## Mus musculus Marf1 – Meiosis regulator and mRNA stability factor 1

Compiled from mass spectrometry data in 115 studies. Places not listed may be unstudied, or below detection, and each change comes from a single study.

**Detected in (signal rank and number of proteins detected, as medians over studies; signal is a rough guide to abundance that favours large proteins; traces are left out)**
small intestine [rank 540 of 6900 (1 study)]
colon [rank 1700 of 8200 (2 studies, 1400 to 1900)]
retina [rank 1300 of 4400 (3 studies, 890 to 2700)]
AML12 cells [rank 1200 of 3700 (1 study)]
B cells [rank 1900 of 7500 (1 study)]
mini-oocytes [rank 1800 of 6000 (1 study)]
heart [rank 1700 of 4900 (7 studies, 520 to 3000)]
γδT17 cells [rank 2000 of 6100 (1 study)]
kidney medullary cells [rank 1700 of 4200 (1 study)]
cortical GFP-negative cells [rank 1800 of 4700 (1 study)]
EpH4 cells [rank 1200 of 1800 (1 study)]
full-grown oocytes [rank 1800 of 3800 (2 studies, 1800 to 1900)]
Hoxb8-derived neutrophils [rank 1900 of 3900 (1 study)]
NIH-3T3 cells [rank 2300 of 6200 (2 studies, 1900 to 2800)]
forearm bone [rank 2400 of 6400 (1 study)]
femur [rank 2400 of 6200 (1 study)]
embryonic stem cells [rank 2600 of 6400 (7 studies, 1400 to 4700)]
intestinal organoids [rank 2300 of 4600 (1 study)]
Hepa 1-6 cells [rank 2600 of 6100 (2 studies, 2200 to 3100)]
Hoxb8 progenitor cells [rank 2300 of 4800 (1 study)]
CD8+ T cells [rank 3000 of 7300 (6 studies, 1800 to 3900)]
pelvis [rank 2800 of 6100 (1 study)]
oocytes [rank 2200 of 3700 (3 studies, 1700 to 2800)]
lymph node T cells [rank 3100 of 7000 (1 study)]
activated B cells [rank 3300 of 7800 (2 studies, 3200 to 3300)]
fibroblasts [rank 2600 of 4800 (1 study)]
bone marrow neutrophils [rank 2400 of 4200 (1 study)]
Th17 cells [rank 2900 of 6000 (1 study)]
calvaria [rank 2600 of 4600 (1 study)]
activated CD4+ T cells [rank 2600 of 4400 (1 study)]
liver [rank 3200 of 6500 (7 studies, 360 to 5400)]
immortalized bone marrow-derived macrophages [rank 2800 of 5100 (1 study)]
Th2 cells [rank 3500 of 7200 (2 studies, 2600 to 4400)]
Ba/F3 cells [rank 3000 of 5300 (2 studies, 2900 to 3100)]
blood progenitor cells [rank 3800 of 8300 (1 study)]
BV-2 cells [rank 3100 of 5200 (2 studies, 840 to 5300)]
colon epithelial cells [rank 3500 of 6200 (2 studies, 2400 to 4500)]
iKras PDAC cells [rank 3200 of 5100 (1 study)]
cultured microglia [rank 3800 of 7000 (1 study)]
MH22a cells [rank 3600 of 6300 (1 study)]
N9 microglia [rank 3700 of 6300 (1 study)]
C2C12 cells [rank 4000 of 7200 (1 study)]
CD4+ T cells [rank 4000 of 7100 (2 studies, 3600 to 4400)]
brain [rank 4300 of 8200 (2 studies, 1400 to 7200)]
colon epithelium (Mus musculus with Citrobacter rodentium) [rank 3800 of 6300 (1 study)]
lung [rank 4100 of 7400 (2 studies, 3400 to 4900)]
mIMCD3 cells [rank 3600 of 5500 (1 study)]
spermatogonia [rank 3800 of 5900 (2 studies, 3100 to 4400)]
neocortex [rank 3500 of 5100 (1 study)]
embryonic fibroblasts [rank 4300 of 7300 (4 studies, 3200 to 5400)]
cytotoxic T cells [rank 4100 of 6800 (3 studies, 2600 to 4300)]
bone marrow-derived macrophages [rank 4500 of 8000 (2 studies, 3600 to 5400)]
MutuDC cells [rank 4100 of 6400 (1 study)]
hepatoma cells [rank 4800 of 8600 (1 study)]
ML-1 cells [rank 4300 of 7000 (1 study)]
embryo head [rank 4500 of 7400 (1 study)]
hematopoietic progenitor cells [rank 4300 of 6600 (1 study)]
T cells [rank 4600 of 7400 (1 study)]
B16-F10 cells [rank 4700 of 7400 (1 study)]
spinal cord macrophages [rank 5100 of 8400 (1 study)]
IMG microglial cells [rank 5200 of 8100 (1 study)]
posterior presomitic mesoderm [rank 5100 of 7800 (1 study)]
pluripotent stem cells [rank 4900 of 7000 (1 study)]
cortical neurons [rank 5400 of 8600 (1 study)]
somites [rank 5200 of 7500 (1 study)]
anterior presomitic mesoderm [rank 5300 of 7500 (1 study)]
glomeruli [rank 6300 of 9700 (1 study)]

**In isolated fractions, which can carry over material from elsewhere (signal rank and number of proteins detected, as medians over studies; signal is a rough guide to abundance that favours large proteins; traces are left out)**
retina, membranes [rank 200 of 4200 (1 study)]
gonadal white adipocytes, culture medium [rank 970 of 6900 (1 study)]

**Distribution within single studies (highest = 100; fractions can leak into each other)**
cultured microglia 100, BV-2 cells 33, microglia 15

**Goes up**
LPS + IL-4 stimulation vs naive, in primary B cells from mouse lymph nodes, activated in culture: 4.3-fold (n=3)
anti-CD40 + IL-4 (40 h) vs naive, in B cells purified from lymph nodes of adult C57BL/6 mice: 3.8-fold (n=3)
anti-IgM (40 h) vs naive, in B cells purified from lymph nodes of adult C57BL/6 mice: 2.7-fold (n=3)
anti-IgM + anti-CD40 (40 h) vs naive, in B cells purified from lymph nodes of adult C57BL/6 mice: 2.2-fold (n=3)
anti-IgM + anti-CD40 + IL-4 (40 h) vs naive, in B cells purified from lymph nodes of adult C57BL/6 mice: 2.4-fold (n=3)
anti-IgM + IL-4 (40 h) vs naive, in B cells purified from lymph nodes of adult C57BL/6 mice: 3.7-fold (n=3)
Lonp1 siRNA knockdown (48 h) vs non-targeting siRNA, in immortalized mouse embryonic fibroblasts: quantified only in LONP1 KD (n=3)
day 4 neutrophils vs day 0 progenitors, control cells, in neutrophils differentiated from mouse Hoxb8 cells for 4 days vs mouse Hoxb8 cell-derived progenitors, before differentiation: 2.2-fold (n=3)
CCl4 vs olive oil control, in liver of male C57BL/6 mice: 1.3-fold (n=3)
LPS (100 ng/ml, 24 h) vs untrained, in macrophages differentiated in culture from mouse Hoxb8 progenitors with M-CSF: 2-fold (n=4)
poly(I:C) (10 µg/ml, 24 h) vs untrained, in macrophages differentiated in culture from mouse Hoxb8 progenitors with M-CSF: 2.3-fold (n=4)
postnatal day 5 vs day 2, in oocytes isolated from mouse ovaries: 2.4-fold (n=6)
early pachytene vs zygotene spermatocytes, in sorted male germ cells from mouse testis: 1.5-fold (n=3)

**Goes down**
blastocyst vs full-grown oocyte, in blastocysts from C57BL/6J female x PWK/PhJ male mice, cultured in vitro from 8-cell embryos vs full-grown oocytes of C57BL/6J female mice: quantified only in Full-grown oocyte (n=2)
48 h of epiblast-like cell induction vs untreated, in mouse embryonic stem cells (E14TG2a) differentiated towards epiblast-like cells: 1.6-fold (n=4)
72 h of epiblast-like cell induction vs untreated, in mouse embryonic stem cells (E14TG2a) differentiated towards epiblast-like cells: 1.7-fold (n=4)
Kras G12D induction (doxycycline 24 h) vs uninduced, in RNA-crosslinked protein interface fraction (OOPS) of mouse iKras pancreatic ductal adenocarcinoma cells: 2.2-fold (n=6)
differentiated enterocyte-like state (Wnt inhibition with IWP-2) vs crypt-like state (Wnt stimulation with CHIR99021), in mini-gut organoids grown from mouse Lgr5+ intestinal stem cells in Matrigel: 1.5-fold (n=3)
differentiated (Wnt inhibition, IWP-2) vs crypt-like (Wnt stimulation, CHIR99021), in mini-gut organoids grown in Matrigel from mouse Lgr5+ intestinal stem cells: 1.5-fold (n=3)
IL-4 (48 h) vs untreated, in mouse RAW264.7 macrophage cell line: quantified only in M0 untreated (n=3, technical repeats)
round spermatids vs late diplotene spermatocytes, in sorted male germ cells from mouse testis: 1.8-fold (n=3)
zygotene vs leptotene spermatocytes, in sorted male germ cells from mouse testis: 2.1-fold (n=3)

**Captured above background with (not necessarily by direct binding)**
BirA*-Roquin-1 pull-down vs BirA* alone, in streptavidin pull-downs of BirA*-fusion proximity labeling in mouse embryonic fibroblasts (MEFs): 46-fold (n=4)
PSD95 intrabody-TurboID vs control TurboID, AppNL-G-F mice, 6 months, in biotinylated proteins captured from hippocampal CA1 pyramidal neurons of mice: 2.5-fold (n=4)
BirA*-TRIP6 proximity labelling vs BirA* alone, in streptavidin pull-downs of biotinylated proteins from mouse im-PSC-C2 pancreatic fibroblasts: quantified only in TRIP6 bait (n=3)
altSFPQ pull-down vs empty vector, in co-immunoprecipitations from mouse N2A cells expressing HA-tagged human SFPQ variants or empty vector: 2-fold (n=4)
Biotin-pd7SK pull-down vs scrambled Biotin-scr control, in streptavidin pull-downs with biotinylated RNA oligonucleotides from lysate of mouse NSC-34 cells: 2.6-fold (n=3)
TurboID-TTP pull-down vs TurboID alone, both after LPS for 4 h, in streptavidin pull-downs of biotinylated proteins from mouse RAW264.7 macrophage cells expressing TurboID: 3-fold (n=3)

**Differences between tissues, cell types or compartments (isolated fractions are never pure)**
GFP-positive interneurons vs GFP-negative cells, both sham, in Mus musculus: 2.2-fold lower (n=6)
liver vs brain, in Mus musculus: 2.1-fold higher (n=2)

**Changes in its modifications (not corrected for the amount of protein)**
S1083 phosphorylation (Q8BJ34): 32 °C vs 37 °C, both in 350 mOsm/l medium, in quiescent primary lung fibroblasts from mice, grown to confluence in culture: 1.3-fold higher (n=2)
S1706 phosphorylation (Q8BJ34): JAK2 V617F vs wild-type JAK2, both untreated, in mouse Ba/F3 pro-B cells expressing JAK2: 2-fold lower (n=4)
S65 phosphorylation (Q8BJ34): insulin (100 nM, 10 min) vs no insulin, in control cells, in mouse 3T3-L1 adipocytes differentiated in culture: 9.1-fold higher (n=6)
S65 phosphorylation (Q8BJ34): insulin (100 nM, 10 min) vs no insulin, in dexamethasone-treated cells, in mouse 3T3-L1 adipocytes differentiated in culture: quantified only in dex insulin (n=4)
S65 phosphorylation (Q8BJ34): chronic insulin vs untreated, both insulin-stimulated, in mouse 3T3-L1 adipocytes differentiated in culture: 6.9-fold lower (n=4)
S65 phosphorylation (Q8BJ34): TNF vs untreated, both insulin-stimulated, in mouse 3T3-L1 adipocytes differentiated in culture: 1.7-fold lower (n=4)
S65 phosphorylation (Q8BJ34): antimycin A vs untreated, both insulin-stimulated, in mouse 3T3-L1 adipocytes differentiated in culture: 1.8-fold lower (n=4)
S65 phosphorylation (Q8BJ34): 450 mOsm/l medium vs 350 mOsm/l control, both at 37 °C, in quiescent primary lung fibroblasts from mice, grown to confluence in culture: 1.7-fold lower (n=2)
S65 phosphorylation (Q8BJ34): Fgfr2 lacking exon 18 overexpression vs GFP, in mouse NMuMG mammary epithelial cells stably expressing the indicated construct: 2-fold higher (n=4)
S65 phosphorylation (Q8BJ34): Fgfr2 lacking exon 18 vs full-length Fgfr2, in mouse NMuMG mammary epithelial cells stably expressing the indicated construct: 1.9-fold higher (n=4)
S71 phosphorylation (Q8BJ34): insulin (100 nM, 10 min) vs no insulin, in control cells, in mouse 3T3-L1 adipocytes differentiated in culture: 8.1-fold higher (n=6)
S71 phosphorylation (Q8BJ34): chronic insulin vs untreated, both insulin-stimulated, in mouse 3T3-L1 adipocytes differentiated in culture: 5.4-fold lower (n=4)
S711 phosphorylation (Q8BJ34): JAK2 V617F vs wild-type JAK2, both untreated, in mouse Ba/F3 pro-B cells expressing JAK2: quantified only in V617F untreated (n=4)
S715 phosphorylation (Q8BJ34): 4OHT induction of cRAF-ErT2 (2 h) vs non-induced, both with DMSO, in Erk1-knockout, Erk2-null mouse embryonic stem cells expressing analogue-sensitive Erk2 Q103A and inducible cRAF-ErT2: 1.8-fold higher (n=3)
S715 phosphorylation (Q8BJ34): 1-NM-PP1 vs DMSO pretreatment, both with 4OHT induction, in Erk1-knockout, Erk2-null mouse embryonic stem cells expressing analogue-sensitive Erk2 Q103A and inducible cRAF-ErT2: 1.6-fold lower (n=3)